Title: Bifunctional diguanylate cyclase/phosphodiesterase (PA0575), Pseudomonas aeruginosa [Q9I5W1]

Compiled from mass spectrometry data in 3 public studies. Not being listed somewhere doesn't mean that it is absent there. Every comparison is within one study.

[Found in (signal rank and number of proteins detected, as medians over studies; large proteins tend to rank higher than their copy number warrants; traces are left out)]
• cultured cells (Pseudomonas aeruginosa with Pseudomonas phage WCHPA-P1)	#2000 of 3400 (1 study)
• cultured cells	#2100 of 3500 (2 studies, 1900 to 2300)

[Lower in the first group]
• oxaborole-resistant mutant 10 vs wild type [Pseudomonas aeruginosa cultured in LB medium to early stationary phase]: 1.7x (n=4)
• oxaborole-resistant mutant 11 vs wild type [Pseudomonas aeruginosa cultured in LB medium to early stationary phase]: 1.8x (n=4)